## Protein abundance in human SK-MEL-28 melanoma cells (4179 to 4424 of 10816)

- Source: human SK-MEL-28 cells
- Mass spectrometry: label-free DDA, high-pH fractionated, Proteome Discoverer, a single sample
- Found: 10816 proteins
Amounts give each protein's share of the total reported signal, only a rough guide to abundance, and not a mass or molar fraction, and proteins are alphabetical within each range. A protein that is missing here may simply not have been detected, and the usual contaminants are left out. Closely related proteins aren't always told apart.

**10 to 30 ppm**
- AACS (Acetoacetyl-CoA synthetase)
- ABCB8 (Mitochondrial potassium channel ATP-binding subunit)
- ABHD6 (Monoacylglycerol lipase ABHD6)
- ACAD8 (Isobutyryl-CoA dehydrogenase, mitochondrial)
- ACTBL2 (Beta-actin-like protein 2)
- AFG2A (ATPase family gene 2 protein homolog A)
- ALAS1 (5-aminolevulinate synthase, non-specific, mitochondrial)
- ALDH6A1 (Methylmalonate-semialdehyde/malonate-semialdehyde dehydrogenase [acylating], mitochondrial)
- AP5Z1 (AP-5 complex subunit zeta-1)
- APLP2 (Amyloid beta precursor like protein 2)
- ARF5 (ADP-ribosylation factor 5)
- ARHGAP21 (Rho GTPase-activating protein 21)
- ARHGEF40 (Rho guanine nucleotide exchange factor 40)
- ARHGEF5 (Rho guanine nucleotide exchange factor 5)
- ARL2 (ADP-ribosylation factor-like protein 2)
- ARMCX2 (Armadillo repeat-containing X-linked protein 2)
- ASGR1 (Asialoglycoprotein receptor 1)
- ATE1 (Arginyl-tRNA--protein transferase 1)
- ATL1 (Atlastin-1)
- ATP13A3 (Polyamine-transporting ATPase 13A3)
- BBX (HMG box transcription factor BBX)
- BCL10 (B-cell lymphoma/leukemia 10)
- BCL7C (B-cell CLL/lymphoma 7 protein family member C)
- BCR (Breakpoint cluster region protein)
- BECN1 (Beclin-1)
- BIRC2 (Baculoviral IAP repeat-containing protein 2)
- BLOC1S3 (Biogenesis of lysosome-related organelles complex 1 subunit 3)
- BRD8 (Bromodomain-containing protein 8)
- BUD13 (BUD13 homolog)
- C19orf53 (Leydig cell tumor 10 kDa protein homolog)
- C2orf49 (Ashwin)
- C8orf33 (UPF0488 protein C8orf33)
- CASP9 (Caspase-9)
- CDC37L1 (Hsp90 co-chaperone Cdc37-like 1)
- CDKN2AIPNL (CDKN2AIP N-terminal-like protein)
- CHMP1B (Charged multivesicular body protein 1b)
- CHMP3 (Charged multivesicular body protein 3)
- CNOT2 (CCR4-NOT transcription complex subunit 2)
- CNPY4 (Protein canopy homolog 4)
- COA7 (Cytochrome c oxidase assembly factor 7)
- COMMD10 (COMM domain-containing protein 10)
- COQ6 (Ubiquinone biosynthesis monooxygenase COQ6, mitochondrial)
- CPNE8 (Copine-8)
- CRELD1 (Protein disulfide isomerase CRELD1)
- CWC27 (Spliceosome-associated protein CWC27 homolog)
- CXADR (Coxsackievirus and adenovirus receptor)
- DAPK1 (Death-associated protein kinase 1)
- DIAPH3 (Protein diaphanous homolog 3)
- DNAAF10 (Dynein axonemal assembly factor 10)
- DNAJB2 (DnaJ homolog subfamily B member 2)
- DOCK1 (Dedicator of cytokinesis protein 1)
- DTL (Denticleless protein homolog)
- DVL2 (Segment polarity protein dishevelled homolog DVL-2)
- DYNLT1 (Dynein light chain Tctex-type 1)
- DYRK1A (Dual specificity tyrosine-phosphorylation-regulated kinase 1A)
- EED (Polycomb protein EED)
- EEF1A2 (Elongation factor 1-alpha 2)
- EHMT1 (Histone-lysine N-methyltransferase EHMT1)
- EML1 (Echinoderm microtubule-associated protein-like 1)
- EML3 (Echinoderm microtubule-associated protein-like 3)
- ERI1 (3'-5' exoribonuclease 1)
- ESS2 (Splicing factor ESS-2 homolog)
- FAM120B (Constitutive coactivator of peroxisome proliferator-activated receptor gamma)
- FAM169A (Soluble lamin-associated protein of 75 kDa)
- FARP2 (FERM, ARHGEF and pleckstrin domain-containing protein 2)
- FHL1 (Four and a half LIM domains protein 1)
- FUCA1 (Tissue alpha-L-fucosidase)
- FUT4 (Alpha-(1,3)-fucosyltransferase 4)
- FYTTD1 (UAP56-interacting factor)
- GDF15 (Growth/differentiation factor 15)
- GET4 (Golgi to ER traffic protein 4 homolog)
- GGA3 (ADP-ribosylation factor-binding protein GGA3)
- GINS3 (DNA replication complex GINS protein PSF3)
- GTF2H3 (General transcription factor IIH subunit 3)
- GTSE1 (G2 and S phase-expressed protein 1)
- GXYLT1 (Glucoside xylosyltransferase 1)
- HAUS7 (HAUS augmin-like complex subunit 7)
- HKDC1 (Hexokinase HKDC1)
- HMG20B (SWI/SNF-related matrix-associated actin-dependent regulator of chromatin subfamily E member 1-related)
- HMGN1 (Non-histone chromosomal protein HMG-14)
- HSF1 (Heat shock factor protein 1)
- HSPB8 (Heat shock protein beta-8)
- IGF1R (Insulin-like growth factor 1 receptor)
- INPP4A (Inositol polyphosphate-4-phosphatase type I A)
- INTS7 (Integrator complex subunit 7)
- IRF3 (Interferon regulatory factor 3)
- ISOC2 (Isochorismatase domain-containing protein 2)
- ITSN1 (Intersectin-1)
- KAT6A (Histone acetyltransferase KAT6A)
- KCTD15 (BTB/POZ domain-containing protein KCTD15)
- KHDC4 (KH homology domain-containing protein 4)
- KIAA0319L (Dyslexia-associated protein KIAA0319-like protein)
- KIF13A (Kinesin-like protein KIF13A)
- KIF20B (Kinesin-like protein KIF20B)
- KIN (DNA/RNA-binding protein KIN17)
- LBR (Delta(14)-sterol reductase LBR)
- LOXL3 (Lysyl oxidase homolog 3)
- LRRC41 (Leucine-rich repeat-containing protein 41)
- LSM3 (U6 snRNA-associated Sm-like protein LSm3)
- LSM7 (U6 snRNA-associated Sm-like protein LSm7)
- LYRM4 (LYR motif-containing protein 4)
- MADD (MAP kinase-activating death domain protein)
- MAGI1 (Membrane-associated guanylate kinase, WW and PDZ domain-containing protein 1)
- MALT1 (Mucosa-associated lymphoid tissue lymphoma translocation protein 1)
- MAP3K4 (Mitogen-activated protein kinase kinase kinase 4)
- MAP3K7 (Mitogen-activated protein kinase kinase kinase 7)
- MAPKAPK2 (MAP kinase-activated protein kinase 2)
- MAZ (Myc-associated zinc finger protein)
- MED4 (Mediator of RNA polymerase II transcription subunit 4)
- MGAT2 (Alpha-1,6-mannosyl-glycoprotein 2-beta-N-acetylglucosaminyltransferase)
- MGAT4B (Alpha-1,3-mannosyl-glycoprotein 4-beta-N-acetylglucosaminyltransferase B)
- MGAT5 (Alpha-1,6-mannosylglycoprotein 6-beta-N-acetylglucosaminyltransferase A)
- MICU2 (Calcium uptake protein 2, mitochondrial)
- MLST8 (Target of rapamycin complex subunit LST8)
- MMGT1 (ER membrane protein complex subunit 5)
- MMS22L (Protein MMS22-like)
- MRPL30 (Large ribosomal subunit protein uL30m)
- MRPL49 (Large ribosomal subunit protein mL49)
- MRPS24 (Small ribosomal subunit protein uS3m)
- MTMR1 (Phosphatidylinositol-3-phosphate phosphatase MTMR1)
- MVB12A (Multivesicular body subunit 12A)
- MXRA7 (Matrix-remodeling-associated protein 7)
- MYO10 (Unconventional myosin-X)
- MYO19 (Unconventional myosin-XIX)
- NDUFA3 (NADH dehydrogenase [ubiquinone] 1 alpha subcomplex subunit 3)
- NDUFA6 (NADH dehydrogenase [ubiquinone] 1 alpha subcomplex subunit 6)
- NDUFAF1 (Complex I intermediate-associated protein 30, mitochondrial)
- NDUFB1 (NADH dehydrogenase [ubiquinone] 1 beta subcomplex subunit 1)
- NDUFS4 (NADH dehydrogenase [ubiquinone] iron-sulfur protein 4, mitochondrial)
- NEPRO (Nucleolus and neural progenitor protein)
- NEURL4 (Neuralized-like protein 4)
- NGRN (Neugrin)
- NME3 (Nucleoside diphosphate kinase 3)
- NOL12 (Nucleolar protein 12)
- NOL3 (Nucleolar protein 3)
- NPEPL1 (Probable aminopeptidase NPEPL1)
- NR3C1 (Glucocorticoid receptor)
- OTUD6B (Deubiquitinase OTUD6B)
- PACS1 (Phosphofurin acidic cluster sorting protein 1)
- PAG1 (Phosphoprotein associated with glycosphingolipid-enriched microdomains 1)
- PANK2 (Pantothenate kinase 2, mitochondrial)
- PAWR (PRKC apoptosis WT1 regulator protein)
- PCCA (Propionyl-CoA carboxylase alpha chain, mitochondrial)
- PCCB (Propionyl-CoA carboxylase beta chain, mitochondrial)
- PDE6D (Retinal rod rhodopsin-sensitive cGMP 3',5'-cyclic phosphodiesterase subunit delta)
- PEDS1 (Plasmanylethanolamine desaturase 1)
- PGAP6 (Post-GPI attachment to proteins factor 6)
- PHKB (Phosphorylase b kinase regulatory subunit beta)
- PHKG2 (Phosphorylase b kinase gamma catalytic chain, liver/testis isoform)
- PIK3R3 (Phosphatidylinositol 3-kinase regulatory subunit gamma)
- PIP4K2B (Phosphatidylinositol 5-phosphate 4-kinase type-2 beta)
- PKN1 (Serine/threonine-protein kinase N1)
- PKP3 (Plakophilin-3)
- PLCB4 (1-phosphatidylinositol 4,5-bisphosphate phosphodiesterase beta-4)
- PLEKHA6 (Pleckstrin homology domain-containing family A member 6)
- PLEKHA7 (Pleckstrin homology domain-containing family A member 7)
- PLEKHM2 (Pleckstrin homology domain-containing family M member 2)
- POLE (DNA polymerase epsilon catalytic subunit A)
- POLR1D (DNA-directed RNA polymerases I and III subunit RPAC2)
- POP7 (Ribonuclease P protein subunit p20)
- PPP1R37 (Protein phosphatase 1 regulatory subunit 37)
- PPP1R3D (Protein phosphatase 1 regulatory subunit 3D)
- PPP4R1 (Serine/threonine-protein phosphatase 4 regulatory subunit 1)
- PRAF2 (PRA1 family protein 2)
- PRKACA (cAMP-dependent protein kinase catalytic subunit alpha)
- PSEN1 (Presenilin-1)
- PTAR1 (Protein prenyltransferase alpha subunit repeat-containing protein 1)
- PTBP3 (Polypyrimidine tract-binding protein 3)
- PTER (N-acetyltaurine hydrolase)
- PTMS (Parathymosin)
- PTP4A2 (Protein tyrosine phosphatase type IVA 2)
- PTPRK (Receptor-type tyrosine-protein phosphatase kappa)
- PXK (PX domain-containing protein kinase-like protein)
- RAB29 (Ras-related protein Rab-7L1)
- RABIF (Guanine nucleotide exchange factor MSS4)
- RBM45 (RNA-binding protein 45)
- RBM47 (RNA-binding protein 47)
- RCOR1 (REST corepressor 1)
- RIOK1 (Serine/threonine-protein kinase RIO1)
- RMC1 (Regulator of MON1-CCZ1 complex)
- RNF123 (E3 ubiquitin-protein ligase RNF123)
- ROBO1 (Roundabout homolog 1)
- RPP25 (Ribonuclease P protein subunit p25)
- RSBN1L (Lysine-specific demethylase RSBN1L)
- RSL24D1 (Probable ribosome biogenesis protein RLP24)
- SASS6 (Spindle assembly abnormal protein 6 homolog)
- SEC14L2 (SEC14-like protein 2)
- SETD1A (Histone-lysine N-methyltransferase SETD1A)
- SGSH (N-sulphoglucosamine sulphohydrolase)
- SIPA1L1 (Signal-induced proliferation-associated 1-like protein 1)
- SIRT1 (NAD-dependent protein deacetylase sirtuin-1)
- SIRT5 (NAD-dependent protein deacylase sirtuin-5, mitochondrial)
- SLAIN2 (SLAIN motif-containing protein 2)
- SLC12A4 (Solute carrier family 12 member 4)
- SMPDL3A (Cyclic GMP-AMP phosphodiesterase SMPDL3A)
- SMYD5 (Protein-lysine N-trimethyltransferase SMYD5)
- SNF8 (Vacuolar-sorting protein SNF8)
- SOX13 (Transcription factor SOX-13)
- SPC24 (Kinetochore protein Spc24)
- SPDL1 (Protein Spindly)
- ST6GAL1 (Beta-galactoside alpha-2,6-sialyltransferase 1)
- STIM2 (Stromal interaction molecule 2)
- STK39 (STE20/SPS1-related proline-alanine-rich protein kinase)
- TADA3 (Transcriptional adapter 3)
- TAF4 (Transcription initiation factor TFIID subunit 4)
- TAP2 (Antigen peptide transporter 2)
- TARBP2 (RISC-loading complex subunit TARBP2)
- TBC1D20 (TBC1 domain family member 20)
- TBC1D7 (TBC1 domain family member 7)
- TGFBRAP1 (Transforming growth factor-beta receptor-associated protein 1)
- THADA (tRNA (32-2'-O)-methyltransferase regulator THADA)
- TIMM29 (Mitochondrial import inner membrane translocase subunit Tim29)
- TLK2 (Serine/threonine-protein kinase tousled-like 2)
- TMEM141 (Transmembrane protein 141)
- TMEM192 (Transmembrane protein 192)
- TMEM263 (Transmembrane protein 263)
- TMUB2 (Transmembrane and ubiquitin-like domain-containing protein 2)
- TOM1L1 (TOM1-like protein 1)
- TOP3A (DNA topoisomerase 3-alpha)
- TPD52L1 (Tumor protein D53)
- TRAPPC6B (Trafficking protein particle complex subunit 6B)
- TRAPPC9 (Trafficking protein particle complex subunit 9)
- TRIM38 (E3 ubiquitin-protein ligase TRIM38)
- TRMT11 (tRNA (guanine(10)-N(2))-methyltransferase TRMT11)
- TRUB2 (Pseudouridylate synthase TRUB2, mitochondrial)
- TSSC4 (U5 small nuclear ribonucleoprotein TSSC4)
- TTC9C (Tetratricopeptide repeat protein 9C)
- TUBA1A (Tubulin alpha-1A chain)
- UBE2R2 (Ubiquitin-conjugating enzyme E2 R2)
- UNG (Uracil-DNA glycosylase)
- VEZF1 (Vascular endothelial zinc finger 1)
- VPS37A (Vacuolar protein sorting-associated protein 37A)
- VTI1B (Vesicle transport through interaction with t-SNAREs homolog 1B)
- WTAP (Pre-mRNA-splicing regulator WTAP)
- WWTR1 (WW domain-containing transcription regulator protein 1)
- XRCC4 (DNA repair protein XRCC4)
- ZBTB11 (Zinc finger and BTB domain-containing protein 11)
- ZC3H11B (Zinc finger CCCH domain-containing protein 11B)
- ZDHHC5 (Palmitoyltransferase ZDHHC5)
- ZEB2 (Zinc finger E-box-binding homeobox 2)
- ZMYM3 (Zinc finger MYM-type protein 3)
- ZNF106 (Zinc finger protein 106)
- ZNF24 (Zinc finger protein 24)
- ZNF330 (Zinc finger protein 330)
- ZNF7 (Zinc finger protein 7)
- ZNF800 (Zinc finger protein 800)